Title: Drosophila melanogaster Muc11A, Mucin 11A [X2JBD0]

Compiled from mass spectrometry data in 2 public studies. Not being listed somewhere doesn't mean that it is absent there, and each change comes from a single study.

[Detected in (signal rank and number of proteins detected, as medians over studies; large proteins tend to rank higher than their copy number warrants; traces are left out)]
- prepupa | #3800 of 6900 (1 study)
- larva | #3400 of 5000 (1 study)

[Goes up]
- fat body of third instar Drosophila melanogaster larvae; POLγ exonuclease-deficient mtDNA mutator vs tamas wild-type control: 8.5-fold (n=4)
- whole third instar Drosophila melanogaster larvae; POLγ exonuclease-deficient mtDNA mutator vs tamas wild-type control: 4.8-fold (n=4)

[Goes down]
- whole third instar Drosophila melanogaster larvae; heterozygous atg2 mutation vs mtDNA mutator alone: 1.5-fold (n=4)
- whole third instar Drosophila melanogaster larvae; heterozygous dilp1 mutation vs mtDNA mutator alone: 1.6-fold (n=4)